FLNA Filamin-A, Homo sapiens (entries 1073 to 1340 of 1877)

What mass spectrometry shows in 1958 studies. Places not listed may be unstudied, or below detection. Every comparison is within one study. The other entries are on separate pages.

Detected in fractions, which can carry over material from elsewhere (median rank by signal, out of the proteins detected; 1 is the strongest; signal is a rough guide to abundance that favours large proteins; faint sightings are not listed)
* apoptotic bodies, extracellular vesicles | rank 33 of 2200 (1 study)
* kidney organoids, cell surface | rank 13 of 350 (1 study)
* prostate cancer cells, culture medium | rank 44 of 3600 (2 studies, 39 to 48)
* MHCCLM3 cells, extracellular vesicles | rank 28 of 1500 (1 study)
* pancreatic ductal adenocarcinoma cells, secretome | rank 41 of 3100 (1 study)
* mesenchymal stem cells, culture medium | rank 23 of 950 (1 study)
* fimbria, extracellular matrix-enriched fraction | rank 8 of 110 (1 study)
* K562 cells, lysosomal insoluble fraction | rank 46 of 3600 (1 study)
* HCT116 cells, cytoplasm | rank 42 of 3000 (2 studies, 18 to 66)
* endothelial cells, soluble fraction | rank 18 of 530 (1 study)
* MHCC97L cells, extracellular vesicles | rank 30 of 1500 (1 study)
* U2OS cells, SDS-insoluble fraction | rank 25 of 1000 (1 study)
* IMR-90 cells, lysosomes | rank 29 of 1300 (1 study)
* MIHA cells, extracellular vesicles | rank 34 of 1800 (1 study)
* keratinocytes, culture medium | rank 30 of 1400 (2 studies, 27 to 34)
* BEAS-2B cells, nucleus | rank 49 of 3600 (1 study)
* platelet releasate, secreted proteins | rank 11 of 170 (1 study)
* MCF7 cells, cytosol | rank 24 of 810 (1 study)
* podocytes, integrin adhesion complexes | rank 14 of 280 (1 study)
* NCI-H358 tumoroids, extracellular matrix extract | rank 43 of 2500 (1 study)
* bone marrow mesenchymal stromal cells, culture medium | rank 29 of 1100 (2 studies, 22 to 36)
* CD8+ T cells, extracellular vesicles | rank 21 of 580 (1 study)
* K562 cells, extracellular vesicles | rank 36 of 1700 (2 studies, 16 to 57)
* KM12L4a cells, culture medium | rank 46 of 2700 (1 study)
* nasal epithelial cells, mucus | rank 56 of 4000 (1 study)
* T98G cells, culture medium | rank 19 of 450 (1 study)
* umbilical cord mesenchymal stem cells, extracellular vesicles | rank 10 of 120 (1 study)
* U937-derived macrophages, culture medium | rank 12 of 180 (1 study)
* Jurkat cells, nucleus | rank 40 of 1900 (1 study)
* aortic valve, core matrisome extract | rank 25 of 740 (1 study)
* neutrophils, cytosol | rank 29 of 980 (2 studies, 23 to 35)
* PC-3 cells, membranes | rank 63 of 4600 (1 study)
* HBEC3-KT cells, culture medium | rank 20 of 460 (1 study)
* SH-SY5Y cells, mitochondria | rank 51 of 3000 (1 study)
* ovary, extracellular matrix-enriched fraction | rank 14 of 220 (1 study)
* cancer-associated fibroblasts, culture medium | rank 20 of 440 (1 study)
* MCF-7 cells, extracellular vesicles | rank 37 of 1500 (6 studies, 2 to 360)
* MDA-MB-231 cells, culture medium | rank 48 of 2300 (4 studies, 3 to 160)
* ASC52telo cells, extracellular vesicles | rank 61 of 3700 (1 study)
* breast cancer bone metastatic cells, Dact1 condensates | rank 33 of 1100 (1 study)
* A549 cells, culture medium | rank 38 of 1400 (3 studies, 5 to 40)
* Ewing sarcoma xenograft tumors, plasma membrane (Homo sapiens with Mus musculus) | rank 44 of 1800 (1 study)
* lung, soluble fraction | rank 49 of 2300 (1 study)
* HCC4011 cells, culture medium | rank 30 of 850 (1 study)
* adipocytes, culture medium | rank 41 of 1600 (1 study)
* MIA PaCa-2 cells, soluble fraction | rank 46 of 2000 (1 study)
* CD4+ T cells, extracellular vesicles | rank 33 of 1000 (1 study)
* SW480 cells, extracellular vesicles | rank 42 of 1600 (2 studies, 39 to 46)
* 3D bone model, culture medium | rank 51 of 2300 (1 study)
* mesenchymal stromal cells, extracellular vesicles | rank 51 of 2200 (1 study)
* A549 cells, late endosomes (Homo sapiens with Influenza A virus) | rank 93 of 7200 (1 study)
* regulatory T cells, extracellular vesicles | rank 32 of 840 (1 study)
* H1299 cells, extracellular vesicles | rank 28 of 640 (1 study)
* medulloblastoma cell lines, extracellular vesicles | rank 15 of 180 (1 study)
* neutrophils, neutrophil extracellular traps | rank 22 of 400 (2 studies, 5 to 40)
* fibroblasts, culture medium | rank 26 of 510 (2 studies, 8 to 43)
* skin, soluble ECM extract | rank 30 of 700 (1 study)
* MDA-MB-231 cells, mitochondria | rank 52 of 2100 (1 study)
* spinal cord, synaptoneurosomes | rank 87 of 5500 (1 study)
* HL-60 cells, SMA-resistant membranes | rank 44 of 1400 (1 study)
* osteochondral explant culture medium, culture medium | rank 26 of 450 (1 study)
* HCC4006 cells, culture medium | rank 36 of 850 (1 study)
* dermal fibroblasts, culture medium | rank 48 of 1500 (2 studies, 34 to 61)
* MDA-MB-231 cells, cytosol | rank 84 of 4200 (1 study)
* MRC-5 cells, membranes | rank 56 of 1800 (2 studies, 6 to 100)
* breast cancer cell lines, culture medium | rank 50 of 1500 (1 study)
* plasma cells, cell surface | rank 78 of 3500 (1 study)
* IMR-90 cells, insoluble fraction | rank 110 of 7300 (1 study)
* engineered vascular tissue, ECM-enriched extract (guanidine) | rank 120 of 7800 (1 study)
* stomach, ultrafiltrate below 10 kDa | rank 55 of 1700 (1 study)
* bronchial epithelial cells, mucus | rank 85 of 4000 (1 study)
* kidney organoids, extracellular matrix | rank 81 of 3500 (1 study)
* HT-29 cells, extracellular vesicles | rank 66 of 2300 (1 study)
* MCF7 cells, nucleus | rank 43 of 980 (1 study)
* Expi293F cells, extracellular vesicles | rank 75 of 2900 (1 study)
* lung, extracellular matrix | rank 25 of 320 (1 study)
* vascular smooth muscle cells, extracellular vesicles | rank 68 of 2300 (2 studies, 3 to 130)
* anterior tibialis tendon, interfascicular matrix | rank 15 of 110 (1 study)
* HCT116 cells, culture medium | rank 71 of 2400 (2 studies, 62 to 80)
* MT-2 cells, culture medium (Homo sapiens with human T-lymphotropic virus 1) | rank 42 of 830 (1 study)
* dermal fibroblasts, microfibrils | rank 24 of 270 (1 study)
* skin fibroblasts, extracellular vesicles | rank 34 of 520 (1 study)
* gastric mucus, mucus | rank 48 of 970 (1 study)
* monocyte-derived macrophages, culture medium | rank 47 of 930 (1 study)
* A431 cells, culture medium | rank 52 of 1100 (1 study)
* monocytes, cell surface | rank 35 of 500 (1 study)
* saliva, extracellular vesicles | rank 53 of 1100 (1 study)
* brain tumor, extracellular matrix | rank 29 of 340 (1 study)
* KE-37 cells, centrosomes | rank 87 of 3000 (1 study)
* IMR-90 cells, soluble fraction | rank 130 of 7100 (1 study)
* Huh7 cells, nucleus | rank 100 of 4200 (1 study)
* 786-O cells, extracellular vesicles | rank 42 of 690 (1 study)
* HCT116 cells, nucleus | rank 89 of 3100 (4 studies, 4 to 740)
* HEK293 cells, nucleus | rank 56 of 1200 (1 study)
* adipose-derived mesenchymal stromal cells, culture medium | rank 48 of 870 (4 studies, 21 to 160)
* bone marrow mesenchymal stem cells, culture medium | rank 44 of 760 (2 studies, 11 to 78)
* Achilles tendon, interfascicular matrix | rank 16 of 95 (1 study)
* blood plasma, extracellular vesicles | rank 47 of 810 (11 studies, middle half 22 to 86)
* bone marrow, extracellular vesicles | rank 51 of 950 (1 study)
* Man-13 embryonic stem cells, culture medium | rank 81 of 2300 (1 study)
* LoVo cells, extracellular vesicles | rank 75 of 2000 (1 study)
* HT-29 cells, culture medium | rank 80 of 2200 (1 study)
* COLO 205 cells, extracellular vesicles | rank 80 of 2100 (1 study)
* breast adipose tissue, extracellular vesicles | rank 83 of 2300 (1 study)
* AsPC-1 cells, culture medium | rank 64 of 1300 (1 study)
* MIA PaCa-2 cells, culture medium | rank 89 of 2500 (3 studies, 58 to 99)
* fibroblasts, mitochondria-enriched membranes | rank 99 of 3100 (1 study)
* MDA-MB-231 cells, perchloric acid-soluble fraction | rank 42 of 540 (1 study)
* Jurkat cells, extracellular vesicles | rank 100 of 3100 (2 studies, 80 to 120)
* skin, amyloid fibril extract | rank 79 of 1900 (1 study)
* U251 cells, culture medium | rank 26 of 200 (1 study)
* JEG-3 cells, extracellular vesicles (Homo sapiens with Zika virus) | rank 76 of 1600 (1 study)
* Jurkat cells, SMA-resistant membranes | rank 73 of 1500 (1 study)
* IGR37 cells, insoluble secretome fraction | rank 39 of 420 (1 study)
* NCI-H2081 cells, culture medium | rank 74 of 1400 (1 study)
* angular gyrus, Sarkosyl-soluble fraction | rank 120 of 4000 (1 study)
* A549 cells, cytosol | rank 29 of 210 (1 study)
* LAPC-4 cells, extracellular vesicles | rank 150 of 5600 (1 study)
* Caco-2 cells, culture medium | rank 95 of 2200 (1 study)
* brain, sarkosyl-insoluble fraction | rank 100 of 2500 (1 study)
* naive pluripotent stem cells, chromatin | rank 150 of 5600 (1 study)
* Caco-2 cells, membranes | rank 110 of 2600 (1 study)
* Caco-2 cells, extracellular vesicles | rank 85 of 1700 (1 study)
* B cells, cell surface | rank 41 of 380 (1 study)
* hippocampus, lysis buffer extract | rank 140 of 4300 (1 study)
* retina, lysis buffer extract | rank 140 of 4400 (1 study)
* wound fluid, peptide fraction (<30 kDa filtrate) | rank 62 of 840 (1 study)
* HEK293 cells, culture medium | rank 93 of 1900 (2 studies, 90 to 96)
* HL-60 cells, nucleus | rank 78 of 1300 (1 study)
* L363 cells, cell surface | rank 120 of 3000 (1 study)
* PLB-985 cells, extracellular vesicles | rank 85 of 1500 (1 study)
* hippocampus, extracellular matrix | rank 49 of 500 (1 study)
* glomerulus, cellular fraction | rank 100 of 2300 (1 study)
* MDA-MB-231 cells, extracellular vesicles | rank 76 of 1200 (9 studies, middle half 49 to 120)
* U2OS cells, nucleus | rank 110 of 2300 (2 studies, 65 to 150)
* A549 cells, cytosol (Homo sapiens with Influenza A virus) | rank 35 of 240 (1 study)
* SK-MEL-147 cells, extracellular vesicles | rank 51 of 500 (1 study)
* AC16 cells, extracellular vesicles | rank 100 of 2000 (1 study)
* LoVo cells, culture medium | rank 110 of 2100 (1 study)
* JEG-3 cells, extracellular vesicles | rank 94 of 1600 (1 study)
* amniotic epithelial cells, culture medium | rank 70 of 890 (1 study)
* adipose-derived stem cells, culture medium | rank 62 of 700 (1 study)
* HCC4018 cells, culture medium | rank 90 of 1500 (1 study)
* prefrontal cortex, extracellular matrix | rank 44 of 350 (1 study)
* Capan-2 cells, culture medium | rank 56 of 560 (1 study)
* A549 cells, nucleus | rank 94 of 1500 (1 study)
* PLB-985 cells, extracellular vesicles (Homo sapiens with Aspergillus fumigatus) | rank 94 of 1500 (1 study)
* mesenchymal progenitors, culture medium | rank 33 of 190 (1 study)
* HEK293 cells, cytosol | rank 110 of 2200 (2 studies, 51 to 180)
* CD138+ myeloma plasma cells, cell surface | rank 55 of 510 (1 study)
* HCT116 cells, membranes | rank 140 of 3100 (2 studies, 120 to 160)
* KG-1a cells, SMA-resistant membranes | rank 130 of 2700 (1 study)
* H3255 cells, culture medium | rank 71 of 840 (1 study)
* NCCIT cells, membranes | rank 140 of 3400 (1 study)
* endothelial cell-pericyte junctions, cell-cell junctions | rank 62 of 630 (1 study)
* hTERT-RPE1 cells, culture medium | rank 58 of 540 (1 study)
* cardiac progenitor cells, extracellular vesicles | rank 81 of 1100 (1 study)
* HEK293 cells, chromatin | rank 170 of 4500 (1 study)
* SW480 cells, culture medium | rank 150 of 3700 (2 studies, 56 to 250)
* T cells, extracellular vesicles | rank 61 of 560 (1 study)
* amniotic mesenchymal stem cells, culture medium | rank 81 of 970 (1 study)
* cerebellum, extracellular matrix | rank 53 of 390 (1 study)
* AMO-1 cells, cell surface | rank 140 of 2600 (3 studies, 93 to 260)
* T24 cells, extracellular matrix | rank 80 of 880 (1 study)
* dermal fibroblasts, extracellular matrix | rank 100 of 1400 (1 study)
* N/TERT keratinocytes, cell surface | rank 140 of 2800 (1 study)
* lung scaffold, decellularized extracellular matrix | rank 60 of 480 (1 study)
* H1299 cells, nuclear inclusions | rank 160 of 3300 (1 study)
* lens, urea-insoluble fraction | rank 55 of 400 (1 study)
* pancreatic cells, culture medium | rank 53 of 370 (1 study)
* myoblasts, membranes | rank 150 of 3000 (1 study)
* U2OS cells, mitochondrial membranes | rank 170 of 3600 (1 study)
* kidney machine perfusate, depleted of abundant proteins | rank 70 of 600 (1 study)
* retina, RIPA buffer extract | rank 200 of 4600 (1 study)
* MCF10A cells, extracellular vesicles | rank 94 of 1000 (1 study)
* HaCaT cells, cell surface | rank 99 of 1100 (1 study)
* hippocampus, RIPA buffer extract | rank 190 of 4200 (1 study)
* fetal cortex cerebroids, cellular CHAPS-soluble fraction | rank 160 of 2700 (1 study)
* U2OS cells, mitochondria-enriched membranes | rank 190 of 3900 (1 study)
* lung, insoluble fraction | rank 110 of 1400 (1 study)
* pancreatic stellate cells, cell surface | rank 130 of 1800 (1 study)
* HEp3 xenograft tumor, extracellular matrix (Homo sapiens with Mus musculus) | rank 42 of 180 (1 study)
* dental calculus, insoluble fraction (microbial community with Homo sapiens) | rank 53 of 290 (1 study)
* B cells, cell surface (Homo sapiens with Human gammaherpesvirus 4) | rank 63 of 410 (1 study)
* HaCaT cells, culture medium | rank 100 of 1100 (3 studies, 44 to 110)
* bronchoalveolar lavage fluid, depleted of abundant proteins | rank 110 of 1200 (2 studies, 12 to 200)
* THP-1 macrophages, culture medium | rank 110 of 1200 (1 study)
* OVCAR-8 cells, cell surface | rank 120 of 1300 (1 study)
* adipocytes, mitochondria | rank 140 of 2000 (1 study)
* HCT116 cells, extracellular vesicles | rank 120 of 1200 (2 studies, 63 to 170)
* C91/PL cells, virions (Homo sapiens with Human T-lymphotropic virus 1) | rank 150 of 2100 (1 study)
* ARPE-19 cells, early endosomes | rank 170 of 2600 (1 study)
* BEAS-2B cells, cytoplasm | rank 200 of 3800 (1 study)
* SupT1 cells, virions (Homo sapiens with Human immunodeficiency virus 1) | rank 64 of 370 (1 study)
* HEK293T cells, extracellular vesicles | rank 160 of 2300 (4 studies, 19 to 290)
* white matter, extracellular vesicles | rank 200 of 3500 (1 study)
* HEK293 cells, mitochondria | rank 180 of 2900 (7 studies, 22 to 440)
* fibroblasts, virions (human cytomegalovirus with Homo sapiens) | rank 69 of 400 (1 study)
* glomerulus, extracellular matrix-enriched fraction | rank 110 of 1100 (1 study)
* ARPE-19 cells, extracellular vesicles | rank 140 of 1700 (1 study)
* 16HBE14o- cells, microvesicles | rank 220 of 3800 (1 study)
* LNCaP cells, extracellular vesicles | rank 220 of 3800 (1 study)
* liver, low-speed pellet | rank 220 of 3600 (1 study)
* blood plasma, depleted of abundant proteins | rank 150 of 1600 (9 studies, middle half 110 to 210)
* Brodmann area 39 cortex, sarkosyl-insoluble fraction | rank 130 of 1200 (1 study)
* MDA-MB-231 cells, nucleus | rank 250 of 4600 (1 study)
* MDS-L cells, nucleus | rank 180 of 2400 (1 study)
* spinal microtissues, culture medium | rank 110 of 830 (1 study)
* BxPC-3 cells, extracellular vesicles (Homo sapiens with Rattus norvegicus) | rank 120 of 960 (1 study)
* MHCC97L cells, culture medium | rank 130 of 1100 (1 study)
* TOM-1 cells, cell surface | rank 190 of 2300 (1 study)
* retinal pigment epithelium, mitochondria-enriched fraction | rank 260 of 4100 (1 study)
* 16HBE14o- cells, extracellular vesicles | rank 120 of 830 (1 study)
* foreskin fibroblasts, nucleus | rank 270 of 4500 (1 study)
* stomach, ultrafiltrate fraction (<10 kDa) | rank 82 of 410 (1 study)
* HEK293T cells, lysosomes | rank 210 of 2700 (1 study)
* SHEP21N cells, membranes | rank 240 of 3200 (1 study)
* MCF-7 cells, culture medium | rank 100 of 580 (1 study)
* 16HBE14o- cells, microvesicles (Homo sapiens with Mycobacteroides abscessus) | rank 280 of 4500 (1 study)
* cerebral organoids, extracellular vesicles | rank 150 of 1300 (1 study)
* umbilical vein endothelial cells, mitochondria | rank 240 of 2900 (1 study)
* N/TERT keratinocytes, culture medium | rank 120 of 740 (1 study)
* HEK293T cells, microsomes | rank 350 of 6400 (1 study)
* frontal cortex, sarkosyl-insoluble fraction | rank 120 of 720 (1 study)
* MDA-MB-231 cells, membranes | rank 300 of 4300 (1 study)
* COLO 205 cells, culture medium | rank 220 of 2200 (1 study)
* HEK293T cells, culture medium | rank 180 of 1600 (1 study)
* HEK293F cells, nucleus | rank 330 of 5100 (1 study)
* blood, depleted of abundant proteins | rank 120 of 710 (1 study)
* T-47D cells, extracellular vesicles | rank 130 of 690 (1 study)
* J82 cells, extracellular matrix | rank 100 of 430 (1 study)
* pancreatic cancer stem cells, culture medium | rank 190 of 1400 (1 study)
* blood plasma, extracellular vesicles (Homo sapiens with Leishmania infantum) | rank 88 of 300 (1 study)
* MRC-5 cells, extracellular vesicles | rank 150 of 860 (2 studies, 100 to 200)
* fibroblasts, ribosomes | rank 100 of 400 (1 study)
* virions (Zaire ebolavirus with Homo sapiens) | rank 300 of 3300 (1 study)
* UL3 cells, acid-soluble proteins | rank 94 of 340 (1 study)
* U2OS cells, chromatin | rank 310 of 3600 (2 studies, 110 to 500)
* HEK293 cells, exported nanoparticle-condensate complexes | rank 260 of 2500 (1 study)
* cingulate gyrus, sarkosyl-insoluble fraction | rank 170 of 1100 (1 study)
* fetal cortex cerebroids, insoluble extracellular matrix fraction | rank 260 of 2500 (1 study)
* HEK293T cells, REEP5-positive ER membrane vesicles | rank 320 of 3700 (1 study)
* blood serum, depleted of abundant proteins | rank 180 of 1100 (4 studies, 120 to 280)
* BxPC-3 cells, extracellular vesicles | rank 330 of 3600 (2 studies, 100 to 550)
* HEK293F cells, cytoplasm | rank 420 of 5700 (1 study)
* UM-UC-3 cells, extracellular matrix | rank 140 of 650 (1 study)
* kidney tubulointerstitium, extracellular matrix-enriched fraction | rank 220 of 1500 (1 study)
* placenta, culture medium | rank 130 of 490 (1 study)
* SEM cells, cell surface | rank 280 of 2400 (1 study)
* HEK293T cells, polyG inclusions | rank 130 of 520 (1 study)
* kidney tubulointerstitium, cellular fraction | rank 260 of 2000 (1 study)
* glioma cells, extracellular vesicles | rank 190 of 980 (1 study)
* MIA PaCa-2 cells, membranes | rank 290 of 2300 (1 study)
* AGS cells, extracellular vesicles (Homo sapiens with Helicobacter pylori) | rank 240 of 1600 (1 study)
* THP-1 cells, culture medium | rank 280 of 2000 (1 study)
* pancreatic cancer cells, culture medium | rank 230 of 1300 (1 study)
* BV-173 cells, cell surface | rank 320 of 2500 (1 study)
* parietal cortex, extracellular matrix | rank 160 of 590 (1 study)
* spinal cord, insoluble fraction | rank 170 of 690 (1 study)
* umbilical vein endothelial cells, mitochondria (Homo sapiens with Acinetobacter baumannii) | rank 330 of 2600 (1 study)
* SK-OV-3 cells, extracellular vesicles | rank 240 of 1200 (1 study)
* endothelial cells, extracellular vesicles | rank 230 of 1100 (1 study)
* cerebrospinal fluid, bead-enriched fraction | rank 210 of 880 (1 study)
* ascites, extracellular vesicles | rank 280 of 1500 (1 study)
* AGS cells, extracellular vesicles | rank 270 of 1400 (1 study)
* HepG2 cells, culture medium | rank 250 of 1100 (1 study)
* HCT116 cells, mitochondria | rank 320 of 1900 (2 studies, 190 to 440)
* HEK293 cells, Sarkosyl-soluble fraction | rank 430 of 3300 (1 study)